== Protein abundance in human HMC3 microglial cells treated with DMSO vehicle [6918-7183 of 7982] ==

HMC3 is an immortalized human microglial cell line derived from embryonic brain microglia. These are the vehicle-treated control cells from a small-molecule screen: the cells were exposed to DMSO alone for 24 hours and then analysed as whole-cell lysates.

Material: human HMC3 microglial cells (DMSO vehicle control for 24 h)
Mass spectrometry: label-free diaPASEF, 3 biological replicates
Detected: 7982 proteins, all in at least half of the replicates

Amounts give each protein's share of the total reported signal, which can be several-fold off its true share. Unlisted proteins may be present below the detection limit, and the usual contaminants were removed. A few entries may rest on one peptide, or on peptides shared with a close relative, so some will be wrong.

6918. MPHOSPH9 (M-phase phosphoprotein 9) — 6 ppm
6919. DIS3L2 (DIS3-like exonuclease 2) — 6 ppm
6920. CCDC174 (Coiled-coil domain-containing protein 174) — 6 ppm
6921. ITPK1 (Inositol-tetrakisphosphate 1-kinase) — 6 ppm
6922. IGF2 (Insulin-like growth factor 2) — 6 ppm
6923. TLE3 (Transducin-like enhancer protein 3) — 6 ppm
6924. SHROOM1 (Protein Shroom1) — 6 ppm
6925. CPQ (Carboxypeptidase Q) — 6 ppm
6926. GLMN (Glomulin) — 6 ppm
6927. EXOC6/EXOC6B (Exocyst complex component 6) — 6 ppm
6928. PPP2R5A (Serine/threonine-protein phosphatase 2A 56 kDa regulatory subunit alpha isoform) — 6 ppm
6929. ASRGL1 (Isoaspartyl peptidase/L-asparaginase) — 6 ppm
6930. ALS2 (Alsin) — 6 ppm
6931. TMEM181 (Transmembrane protein 181) — 6 ppm
6932. MT1F (Metallothionein-1F) — 6 ppm
6933. PMM1 (Phosphomannomutase 1) — 6 ppm
6934. LTBP4 (Latent-transforming growth factor beta-binding protein 4) — 6 ppm
6935. ANKRD46 (Ankyrin repeat domain-containing protein 46) — 6 ppm
6936. USP25 (Ubiquitin carboxyl-terminal hydrolase 25) — 6 ppm
6937. UBE2W (Ubiquitin-conjugating enzyme E2 W) — 6 ppm
6938. MTRFR (Mitochondrial translation release factor in rescue) — 6 ppm, detected in 2 of 3
6939. OBI1 (ORC ubiquitin ligase 1) — 6 ppm
6940. FAM219B (Protein FAM219B) — 6 ppm
6941. PIGH (Phosphatidylinositol N-acetylglucosaminyltransferase subunit H) — 6 ppm
6942. PSD3 (PH and SEC7 domain-containing protein 3) — 5.9 ppm
6943. TRMT11 (tRNA (guanine(10)-N(2))-methyltransferase TRMT11) — 5.9 ppm
6944. STXBP6 (Syntaxin-binding protein 6) — 5.9 ppm
6945. ATG101 (Autophagy-related protein 101) — 5.9 ppm
6946. ABCD4 (Lysosomal cobalamin transporter ABCD4) — 5.9 ppm
6947. RC3H2 (Roquin-2) — 5.9 ppm
6948. RUBCN (Run domain Beclin-1-interacting and cysteine-rich domain-containing protein) — 5.9 ppm
6949. FAM118A (Protein FAM118A) — 5.9 ppm
6950. CCDC71L (Coiled-coil domain-containing protein 71L) — 5.9 ppm
6951. MVD (Diphosphomevalonate decarboxylase) — 5.9 ppm
6952. UBN2 (Ubinuclein-2) — 5.9 ppm
6953. CFAP97 (Cilia- and flagella-associated protein 97) — 5.9 ppm
6954. SHTN1 (Shootin-1) — 5.9 ppm
6955. CREB5 (Cyclic AMP-responsive element-binding protein 5) — 5.9 ppm
6956. ZFYVE26 (Zinc finger FYVE domain-containing protein 26) — 5.9 ppm
6957. SPRY4 (Protein sprouty homolog 4) — 5.9 ppm
6958. B4GALNT1 (Beta-1,4 N-acetylgalactosaminyltransferase 1) — 5.9 ppm
6959. GALNT4 (Polypeptide N-acetylgalactosaminyltransferase 4) — 5.9 ppm
6960. SHANK2 (SH3 and multiple ankyrin repeat domains protein 2) — 5.9 ppm
6961. SREK1IP1 (Protein SREK1IP1) — 5.9 ppm
6962. USP13 (Ubiquitin carboxyl-terminal hydrolase 13) — 5.9 ppm
6963. FASTKD3 (FAST kinase domain-containing protein 3, mitochondrial) — 5.9 ppm
6964. SIM2 (Single-minded homolog 2) — 5.9 ppm
6965. AKAP10 (A-kinase anchor protein 10, mitochondrial) — 5.9 ppm
6966. BOD1 (Biorientation of chromosomes in cell division protein 1) — 5.9 ppm
6967. NRSN2 (Neurensin-2) — 5.9 ppm
6968. ZNF174 (Zinc finger protein 174) — 5.8 ppm
6969. LSM10 (U7 snRNA-associated Sm-like protein LSm10) — 5.8 ppm
6970. VPS26C (Vacuolar protein sorting-associated protein 26C) — 5.8 ppm
6971. PIAS3 (E3 SUMO-protein ligase PIAS3) — 5.8 ppm
6972. ATG14 (Beclin 1-associated autophagy-related key regulator) — 5.8 ppm
6973. TOPORS (E3 ubiquitin-protein ligase Topors) — 5.8 ppm
6974. RSAD1 (Radical S-adenosyl methionine domain-containing protein 1, mitochondrial) — 5.8 ppm
6975. RTCA (RNA 3'-terminal phosphate cyclase) — 5.8 ppm
6976. COG6 (Conserved oligomeric Golgi complex subunit 6) — 5.8 ppm
6977. FOXM1 (Forkhead box protein M1) — 5.8 ppm
6978. DZIP3 (E3 ubiquitin-protein ligase DZIP3) — 5.8 ppm
6979. HPS5 (BLOC-2 complex member HPS5) — 5.8 ppm
6980. ELOF1 (Transcription elongation factor 1 homolog) — 5.8 ppm
6981. TMEM242 (Transmembrane protein 242) — 5.8 ppm
6982. CEP192 (Centrosomal protein of 192 kDa) — 5.8 ppm
6983. ENGASE (Cytosolic endo-beta-N-acetylglucosaminidase) — 5.8 ppm
6984. PSMG3 (Proteasome assembly chaperone 3) — 5.8 ppm
6985. PPM1H (Protein phosphatase 1H) — 5.8 ppm
6986. SETD9 (SET domain-containing protein 9) — 5.8 ppm
6987. TRAPPC9 (Trafficking protein particle complex subunit 9) — 5.8 ppm
6988. TXNL4A (Thioredoxin-like protein 4A) — 5.8 ppm
6989. TPRA1 (Transmembrane protein adipocyte-associated 1) — 5.8 ppm
6990. USP30 (Ubiquitin carboxyl-terminal hydrolase 30) — 5.7 ppm
6991. CPT1C (Palmitoyl thioesterase CPT1C) — 5.7 ppm
6992. B3GALNT2 (UDP-GalNAc:beta-1,3-N-acetylgalactosaminyltransferase 2) — 5.7 ppm
6993. FANCB (Fanconi anemia group B protein) — 5.7 ppm
6994. NRG1 (Pro-neuregulin-1, membrane-bound isoform) — 5.7 ppm
6995. IFT172 (Intraflagellar transport protein 172 homolog) — 5.7 ppm
6996. KLHL12 (Kelch-like protein 12) — 5.7 ppm
6997. C5orf22 (UPF0489 protein C5orf22) — 5.7 ppm
6998. KCTD10 (BTB/POZ domain-containing adapter for CUL3-mediated RhoA degradation protein 3) — 5.7 ppm
6999. PMS2P11 (Putative postmeiotic segregation increased 2-like protein 11) — 5.7 ppm
7000. MIGA1 (Mitoguardin 1) — 5.7 ppm
7001. SMPDL3B (Acid sphingomyelinase-like phosphodiesterase 3b) — 5.7 ppm
7002. SPOCK1 (Testican-1) — 5.7 ppm
7003. MTSS2 (Protein MTSS 2) — 5.7 ppm
7004. MTMR14 (Phosphatidylinositol-3,5-bisphosphate 3-phosphatase MTMR14) — 5.7 ppm
7005. PLEKHF2 (Pleckstrin homology domain-containing family F member 2) — 5.7 ppm
7006. CUEDC2 (CUE domain-containing protein 2) — 5.7 ppm
7007. AHCYL2 (Adenosylhomocysteinase 3) — 5.7 ppm
7008. NCOA4 (Nuclear receptor coactivator 4) — 5.7 ppm
7009. ACP6 (Lysophosphatidic acid phosphatase type 6) — 5.7 ppm
7010. ZSCAN5A (Zinc finger and SCAN domain-containing protein 5A) — 5.6 ppm
7011. ITGB1BP1 (Integrin beta-1-binding protein 1) — 5.6 ppm
7012. SYNJ1 (Synaptojanin-1) — 5.6 ppm
7013. SUSD6 (Sushi domain-containing protein 6) — 5.6 ppm
7014. TMEM44 (Transmembrane protein 44) — 5.6 ppm
7015. ARHGAP39 (Rho GTPase-activating protein 39) — 5.6 ppm
7016. LCORL (Ligand-dependent nuclear receptor corepressor-like protein) — 5.6 ppm
7017. LPCAT2 (Lysophosphatidylcholine acyltransferase 2) — 5.6 ppm
7018. PDE8A (High affinity cAMP-specific and IBMX-insensitive 3',5'-cyclic phosphodiesterase 8A) — 5.6 ppm
7019. CORO2A (Coronin-2A) — 5.6 ppm
7020. YJU2B (Probable splicing factor YJU2B) — 5.6 ppm
7021. WDR19 (WD repeat-containing protein 19) — 5.6 ppm
7022. ADAMTS12 (A disintegrin and metalloproteinase with thrombospondin motifs 12) — 5.6 ppm
7023. NDST2 (Bifunctional heparan sulfate N-deacetylase/N-sulfotransferase 2) — 5.6 ppm
7024. SNX7 (Sorting nexin-7) — 5.5 ppm
7025. STK35 (Serine/threonine-protein kinase 35) — 5.5 ppm
7026. PEAR1 (Platelet endothelial aggregation receptor 1) — 5.5 ppm
7027. ZFYVE9 (Zinc finger FYVE domain-containing protein 9) — 5.5 ppm
7028. ATXN7L3 (Ataxin-7-like protein 3) — 5.5 ppm
7029. RNF115 (E3 ubiquitin-protein ligase RNF115) — 5.5 ppm
7030. CTSV (Cathepsin L2) — 5.5 ppm
7031. RIMBP3C/RIMBP3B (RIMS-binding protein 3C) — 5.5 ppm, detected in 2 of 3
7032. ERF (ETS domain-containing transcription factor ERF) — 5.5 ppm
7033. ABCA1 (Phospholipid-transporting ATPase ABCA1) — 5.5 ppm
7034. MLPH (Melanophilin) — 5.5 ppm
7035. SMPD2 (Sphingomyelin phosphodiesterase 2) — 5.5 ppm
7036. LRRC45 (Leucine-rich repeat-containing protein 45) — 5.5 ppm
7037. ORMDL1 (ORM1-like protein 1) — 5.5 ppm
7038. TECPR1 (Tectonin beta-propeller repeat-containing protein 1) — 5.5 ppm
7039. ZNF804A/GPATCH8 (Zinc finger protein 804A) — 5.5 ppm
7040. ZDHHC3 (Palmitoyltransferase ZDHHC3) — 5.5 ppm
7041. TPD52 (Tumor protein D52) — 5.5 ppm
7042. PTS (6-pyruvoyl tetrahydrobiopterin synthase) — 5.5 ppm
7043. RECK (Reversion-inducing cysteine-rich protein with Kazal motifs) — 5.5 ppm
7044. EPC1 (Enhancer of polycomb homolog 1) — 5.5 ppm
7045. CCDC32 (Coiled-coil domain-containing protein 32) — 5.5 ppm
7046. SHISA2 (Protein shisa-2 homolog) — 5.5 ppm
7047. MARCHF7 (E3 ubiquitin-protein ligase MARCHF7) — 5.5 ppm
7048. H1-1 (Histone H1.1) — 5.5 ppm
7049. POT1 (Protection of telomeres protein 1) — 5.4 ppm
7050. SETMAR (Histone-lysine N-methyltransferase SETMAR) — 5.4 ppm
7051. FZD1 (Frizzled-1) — 5.4 ppm
7052. STK32C (Serine/threonine-protein kinase 32C) — 5.4 ppm
7053. VIPAS39 (Spermatogenesis-defective protein 39 homolog) — 5.4 ppm
7054. ATG13 (Autophagy-related protein 13) — 5.4 ppm
7055. LZTS3 (Leucine zipper putative tumor suppressor 3) — 5.4 ppm
7056. SLC35B1 (Solute carrier family 35 member B1) — 5.4 ppm
7057. VWA8 (von Willebrand factor A domain-containing protein 8) — 5.4 ppm
7058. FAM83G (Protein FAM83G) — 5.4 ppm
7059. THAP12 (52 kDa repressor of the inhibitor of the protein kinase) — 5.4 ppm
7060. CSGALNACT2 (Chondroitin sulfate N-acetylgalactosaminyltransferase 2) — 5.4 ppm
7061. PRMT9 (Protein arginine N-methyltransferase 9) — 5.4 ppm
7062. TTYH2 (Protein tweety homolog 2) — 5.4 ppm
7063. PSG4 (Pregnancy-specific beta-1-glycoprotein 4) — 5.4 ppm, detected in 2 of 3
7064. CENPI (Centromere protein I) — 5.4 ppm
7065. CFAP36 (Cilia- and flagella-associated protein 36) — 5.4 ppm
7066. NICOL1 (NELL2-interacting cell ontogeny regulator 1) — 5.4 ppm, detected in 2 of 3
7067. WDSUB1 (WD repeat, SAM and U-box domain-containing protein 1) — 5.4 ppm
7068. ANPEP (Aminopeptidase N) — 5.4 ppm
7069. CDK8 (Cyclin-dependent kinase 8) — 5.4 ppm
7070. COMMD7 (COMM domain-containing protein 7) — 5.4 ppm
7071. CLN8 (Protein CLN8) — 5.3 ppm
7072. TTC28 (Tetratricopeptide repeat protein 28) — 5.3 ppm
7073. EYA3 (Protein phosphatase EYA3) — 5.3 ppm
7074. POLR3E (DNA-directed RNA polymerase III subunit RPC5) — 5.3 ppm
7075. RNF13 (E3 ubiquitin-protein ligase RNF13) — 5.3 ppm
7076. FANCG (Fanconi anemia group G protein) — 5.3 ppm
7077. MAML1 (Mastermind-like protein 1) — 5.3 ppm
7078. CEBPG (CCAAT/enhancer-binding protein gamma) — 5.3 ppm
7079. CLK4 (Dual specificity protein kinase CLK4) — 5.3 ppm
7080. DTL (Denticleless protein homolog) — 5.3 ppm
7081. DOT1L (Histone-lysine N-methyltransferase, H3 lysine-79 specific) — 5.3 ppm
7082. DNAL1 (Dynein axonemal light chain 1) — 5.3 ppm
7083. TTC3 (E3 ubiquitin-protein ligase TTC3) — 5.3 ppm
7084. ZDBF2 (DBF4-type zinc finger-containing protein 2) — 5.3 ppm
7085. RHOQ (Rho-related GTP-binding protein RhoQ) — 5.3 ppm
7086. GINS1 (DNA replication complex GINS protein PSF1) — 5.3 ppm
7087. SNAPC3 (snRNA-activating protein complex subunit 3) — 5.3 ppm
7088. SMO (Protein smoothened) — 5.3 ppm
7089. SEPTIN10 (Septin-10) — 5.3 ppm
7090. CHCHD7 (Coiled-coil-helix-coiled-coil-helix domain-containing protein 7) — 5.3 ppm
7091. PTCD2 (Pentatricopeptide repeat-containing protein 2, mitochondrial) — 5.3 ppm
7092. LGR4 (Leucine-rich repeat-containing G-protein coupled receptor 4) — 5.2 ppm
7093. ASH1L (Histone-lysine N-methyltransferase ASH1L) — 5.2 ppm
7094. TRAPPC1 (Trafficking protein particle complex subunit 1) — 5.2 ppm
7095. PAG1 (Phosphoprotein associated with glycosphingolipid-enriched microdomains 1) — 5.2 ppm
7096. BTBD9 (BTB/POZ domain-containing protein 9) — 5.2 ppm
7097. ZNF263 (Zinc finger protein 263) — 5.2 ppm
7098. GDPD1 (Lysophospholipase D GDPD1) — 5.2 ppm
7099. MAD2L1BP (MAD2L1-binding protein) — 5.2 ppm
7100. RBM18 (Probable RNA-binding protein 18) — 5.2 ppm
7101. ELFN1/ELFN2 (Protein ELFN1) — 5.2 ppm
7102. TUBGCP4 (Gamma-tubulin complex component 4) — 5.2 ppm
7103. SUV39H2 (Histone-lysine N-methyltransferase SUV39H2) — 5.2 ppm
7104. AGFG2 (Arf-GAP domain and FG repeat-containing protein 2) — 5.2 ppm
7105. TBC1D25 (TBC1 domain family member 25) — 5.2 ppm
7106. MAGED4/MAGED1 (Melanoma-associated antigen D4) — 5.2 ppm
7107. LIN9 (Protein lin-9 homolog) — 5.2 ppm
7108. ST3GAL5 (Lactosylceramide alpha-2,3-sialyltransferase) — 5.2 ppm
7109. NUFIP1 (FMR1-interacting protein NUFIP1) — 5.2 ppm
7110. MGAT5 (Alpha-1,6-mannosylglycoprotein 6-beta-N-acetylglucosaminyltransferase A) — 5.2 ppm
7111. BLTP1 (Bridge-like lipid transfer protein family member 1) — 5.2 ppm
7112. ZNF770 (Zinc finger protein 770) — 5.2 ppm
7113. CTU2 (Cytoplasmic tRNA 2-thiolation protein 2) — 5.2 ppm
7114. ARSD (Arylsulfatase D) — 5.1 ppm
7115. IGFBP3 (Insulin-like growth factor-binding protein 3) — 5.1 ppm
7116. TMEM186 (Transmembrane protein 186) — 5.1 ppm
7117. PPP1R13B (Apoptosis-stimulating of p53 protein 1) — 5.1 ppm
7118. FAM120C/FAM120A (Constitutive coactivator of PPAR-gamma-like protein 2) — 5.1 ppm
7119. HACD1 (Very-long-chain (3R)-3-hydroxyacyl-CoA dehydratase 1) — 5.1 ppm
7120. TANGO6 (Transport and Golgi organization protein 6 homolog) — 5.1 ppm
7121. NISCH (Nischarin) — 5.1 ppm
7122. DKK1 (Dickkopf-related protein 1) — 5.1 ppm
7123. HDHD2 (Haloacid dehalogenase-like hydrolase domain-containing protein 2) — 5.1 ppm
7124. EEF1AKMT2 (EEF1A lysine methyltransferase 2) — 5.1 ppm
7125. SGCE (Epsilon-sarcoglycan) — 5.1 ppm
7126. TGIF1/TGIF2 (Homeobox protein TGIF1) — 5.1 ppm
7127. CASP8 (Caspase-8) — 5.1 ppm
7128. CNOT8 (CCR4-NOT transcription complex subunit 8) — 5.1 ppm
7129. SLC26A2 (Sulfate transporter) — 5.1 ppm
7130. DPH5 (Diphthine methyl ester synthase) — 5.1 ppm
7131. OGDHL (2-oxoglutarate dehydrogenase-like, mitochondrial) — 5.1 ppm
7132. CCDC28A (Coiled-coil domain-containing protein 28A) — 5.1 ppm
7133. TCHP (Trichoplein keratin filament-binding protein) — 5.1 ppm
7134. TCTN2 (Tectonic-2) — 5.1 ppm
7135. CSPP1 (Centrosome and spindle pole-associated protein 1) — 5.1 ppm
7136. CDKN3 (Cyclin-dependent kinase inhibitor 3) — 5.1 ppm
7137. VPS35L (VPS35 endosomal protein-sorting factor-like) — 5.1 ppm
7138. TSC22D1 (TSC22 domain family protein 1) — 5.1 ppm
7139. SMIM11 (Small integral membrane protein 11) — 5.1 ppm
7140. SALL2 (Sal-like protein 2) — 5.1 ppm
7141. THADA (tRNA (32-2'-O)-methyltransferase regulator THADA) — 5 ppm
7142. FOXJ3 (Forkhead box protein J3) — 5 ppm
7143. KCTD9 (BTB/POZ domain-containing protein KCTD9) — 5 ppm
7144. OTUD7B (OTU domain-containing protein 7B) — 5 ppm
7145. REST (RE1-silencing transcription factor) — 5 ppm
7146. ZNF518B (Zinc finger protein 518B) — 5 ppm
7147. HDAC6 (Protein deacetylase HDAC6) — 5 ppm
7148. ZSCAN21 (Zinc finger and SCAN domain-containing protein 21) — 5 ppm
7149. GALT (Galactose-1-phosphate uridylyltransferase) — 5 ppm
7150. ETNK1 (Ethanolamine kinase 1) — 5 ppm
7151. ATF4 (Cyclic AMP-dependent transcription factor ATF-4) — 5 ppm
7152. CEP85L (Centrosomal protein of 85 kDa-like) — 5 ppm
7153. STK11 (Serine/threonine-protein kinase STK11) — 5 ppm
7154. RAD54L2 (Helicase ARIP4) — 5 ppm
7155. MFSD14B (Hippocampus abundant transcript-like protein 1) — 5 ppm
7156. NUS1 (Dehydrodolichyl diphosphate synthase complex subunit NUS1) — 5 ppm
7157. N4BP2 (NEDD4-binding protein 2) — 5 ppm
7158. VPS36 (Vacuolar protein-sorting-associated protein 36) — 5 ppm
7159. SSH1 (Protein phosphatase Slingshot homolog 1) — 5 ppm
7160. PITX2 (Pituitary homeobox 2) — 5 ppm
7161. L3MBTL2 (Lethal(3)malignant brain tumor-like protein 2) — 5 ppm
7162. CEP20 (Centrosomal protein 20) — 5 ppm
7163. CGN (Cingulin) — 4.9 ppm
7164. RAB17 (Ras-related protein Rab-17) — 4.9 ppm
7165. PXDC1 (PX domain-containing protein 1) — 4.9 ppm
7166. RALGPS2 (Ras-specific guanine nucleotide-releasing factor RalGPS2) — 4.9 ppm
7167. RBCK1 (RanBP-type and C3HC4-type zinc finger-containing protein 1) — 4.9 ppm
7168. CBR4 (3-oxoacyl-[acyl-carrier-protein] reductase) — 4.9 ppm
7169. COMMD1 (COMM domain-containing protein 1) — 4.9 ppm
7170. SERAC1 (Protein SERAC1) — 4.9 ppm
7171. CLIC3 (Chloride intracellular channel protein 3) — 4.9 ppm
7172. PRKAR1B (cAMP-dependent protein kinase type I-beta regulatory subunit) — 4.9 ppm
7173. MTM1 (Myotubularin) — 4.9 ppm
7174. SPHK1 (Sphingosine kinase 1) — 4.9 ppm
7175. FIRRM (FIGNL1-interacting regulator of recombination and mitosis) — 4.9 ppm
7176. LRCH2 (Leucine-rich repeat and calponin homology domain-containing protein 2) — 4.9 ppm
7177. PHKG2 (Phosphorylase b kinase gamma catalytic chain, liver/testis isoform) — 4.9 ppm
7178. MUS81 (Structure-specific endonuclease subunit MUS81) — 4.9 ppm
7179. BICRAL (BRD4-interacting chromatin-remodeling complex-associated protein-like) — 4.9 ppm
7180. C1GALT1C1 (C1GALT1-specific chaperone 1) — 4.9 ppm
7181. PTGER4 (Prostaglandin E2 receptor EP4 subtype) — 4.9 ppm
7182. PAN2 (PAN2-PAN3 deadenylation complex catalytic subunit PAN2) — 4.9 ppm
7183. SEC14L2 (SEC14-like protein 2) — 4.9 ppm